Title: CASP2 (Casparian strip membrane protein 2) in Arabidopsis thaliana

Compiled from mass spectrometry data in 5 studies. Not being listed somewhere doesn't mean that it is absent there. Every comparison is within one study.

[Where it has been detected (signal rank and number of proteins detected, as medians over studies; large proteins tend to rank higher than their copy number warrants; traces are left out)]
root [#3200 of 7600 (3 studies, 1400 to 3700)]

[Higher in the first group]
10 mM KNO3 vs 1 mM KNO3, in nlp7 mutant, in roots of 11-day-old Arabidopsis thaliana seedlings: 1.8× (n=4)
10 mM KNO3 vs 1 mM KNO3, in anac mutant, in roots of 11-day-old Arabidopsis thaliana seedlings: 1.9× (n=3)

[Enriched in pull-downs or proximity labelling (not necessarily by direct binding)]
CASP1-TurboID vs plasma membrane TurboID (SYP122), in streptavidin pull-downs from roots of Arabidopsis thaliana seedlings fed biotin: 12× (n=3)
AHA-labelled click enrichment vs no-AHA control, in click-enriched newly synthesized proteins from Arabidopsis thaliana seedlings: 8.6× (n=4)